## Phaeodactylum tricornutum YP_874483.1 (ATP-dependent clp protease ATP-binding subunit (chloroplast))

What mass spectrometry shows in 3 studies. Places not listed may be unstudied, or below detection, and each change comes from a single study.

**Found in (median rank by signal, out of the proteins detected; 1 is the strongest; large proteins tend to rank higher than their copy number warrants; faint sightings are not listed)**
cultured cells (Phaeodactylum tricornutum with Rhodophyticola sp.) — #39 of 4600 (1 study)
cultured cells (Phaeodactylum tricornutum with Marinobacter sp.) — #38 of 4300 (1 study)
cultured cells — #280 of 3800 (3 studies, 43 to 310)